Caenorhabditis elegans ran-2 (Ran GTPase-activating protein 2)

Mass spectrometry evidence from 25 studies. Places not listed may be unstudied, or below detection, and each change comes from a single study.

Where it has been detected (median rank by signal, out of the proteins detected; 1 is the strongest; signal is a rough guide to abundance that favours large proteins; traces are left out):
- young adult  #650 of 5200 (2 studies, 510 to 800)
- whole animal  #930 of 4700 (4 studies, 550 to 1100)
- embryo  #620 of 1900 (1 study)
- gonad  #890 of 2500 (1 study)
- dauer larva  #1100 of 3100 (1 study)
- larva  #1200 of 3300 (1 study)
- whole body  #1700 of 5100 (7 studies, 1000 to 2400)
- whole organism  #1600 of 4100 (6 studies, 1300 to 2200)
- L4 larva  #2000 of 6000 (1 study)
- adult worm  #1400 of 2100 (1 study)

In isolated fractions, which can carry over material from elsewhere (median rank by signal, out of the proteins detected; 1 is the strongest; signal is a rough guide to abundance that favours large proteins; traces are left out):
- L4 larva, mitochondria  #1600 of 5900 (1 study)

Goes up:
- insoluble fraction of lysate from non-synchronized hsp-17 deletion Caenorhabditis elegans heated at 37 °C | added Sip1 vs no added chaperone | 3.1-fold (n=4)

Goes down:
- whole adult C. elegans worms | daf-2(e1370) vs wild type, both at day 15 of adulthood | 1.9-fold (n=4)

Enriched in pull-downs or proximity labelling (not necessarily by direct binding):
- TurboID proximity-labelling pull-downs from adult Caenorhabditis elegans | TurboID::NPP-14 pull-down vs TurboID::PIE-1 3'UTR control | 6.2-fold (n=3)

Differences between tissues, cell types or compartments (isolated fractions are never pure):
- Caenorhabditis elegans | gonad vs intestine, single-worm tissue | 8.4-fold higher (n=6)
- Caenorhabditis elegans | gonad vs intestine, tissue pooled from five worms | 3.4-fold higher (n=4)